PA14_18070 Putative periplasmic metal-binding protein in Pseudomonas aeruginosa

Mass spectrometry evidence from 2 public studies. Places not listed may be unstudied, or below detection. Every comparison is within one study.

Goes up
* Pseudomonas aeruginosa UCBPP-PA14 cells in MOPS minimal medium; transition to carbon starvation (immediately after switch) vs 48 h nitrogen starvation: 2.4x (n=4)
* Pseudomonas aeruginosa UCBPP-PA14 cells in MOPS minimal medium; nutrient-replete growth vs 48 h nitrogen starvation: 13x (n=4)

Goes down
* Pseudomonas aeruginosa PA14 cultures; SsoPox W263I lactonase vs inactive SsoPox 5A8: 11x (n=4)
* Pseudomonas aeruginosa PA14 cultures; GcL lactonase vs inactive SsoPox 5A8: 14x (n=4)
* Pseudomonas aeruginosa PA14 cultures; SsoPox W263I plus GcL lactonases vs inactive SsoPox 5A8: 12x (n=4)